## Dnajc21 – DnaJ heat shock protein family (Hsp40) member C21, Rattus norvegicus

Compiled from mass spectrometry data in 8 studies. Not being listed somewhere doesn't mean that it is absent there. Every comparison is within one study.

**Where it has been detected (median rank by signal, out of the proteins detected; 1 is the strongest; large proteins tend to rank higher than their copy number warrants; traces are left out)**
- INS-1 cells	#2000 of 5000 (1 study)
- spermatids	#2600 of 4200 (1 study)
- INS-1E cells	#3900 of 10000 (1 study)
- testis	#2900 of 5600 (1 study)
- PC12 cells	#2500 of 3900 (1 study)
- spermatocytes	#2900 of 4300 (1 study)
- primitive heart tube	#4100 of 7100 (1 study)
- heart primordium	#4200 of 7200 (1 study)
- cultured neuronal cells	#4300 of 6300 (1 study)

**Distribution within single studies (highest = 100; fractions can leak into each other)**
- fractions of INS-1E cells: cytoplasm 100, membranes 74, whole 60, nucleus 35

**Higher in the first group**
- colonic epithelial cells isolated from male Wistar Munich rats; bile acid diet (1% w/w, 10 days) vs control diet: 1.3x (n=5)

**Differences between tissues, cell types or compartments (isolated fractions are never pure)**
- Rattus norvegicus INS-1E cells; nucleus vs total lysate: 1.8x lower (n=3)